Probable transcriptional regulator (PA1201), Pseudomonas aeruginosa

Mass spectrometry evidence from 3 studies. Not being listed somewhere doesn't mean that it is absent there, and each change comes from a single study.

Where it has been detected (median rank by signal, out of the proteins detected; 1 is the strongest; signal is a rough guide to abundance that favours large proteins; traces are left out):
  cultured cells  #2000 of 3400 (2 studies, 1600 to 2400)
  cultured cells (Pseudomonas aeruginosa with Pseudomonas phage WCHPA-P1)  #2000 of 3400 (1 study)

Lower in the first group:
  piperacillin (4 h) vs untreated 4 h control — Pseudomonas aeruginosa clinical isolate LESB58 grown in cation-adjusted Mueller-Hinton broth — 1.7x (n=4)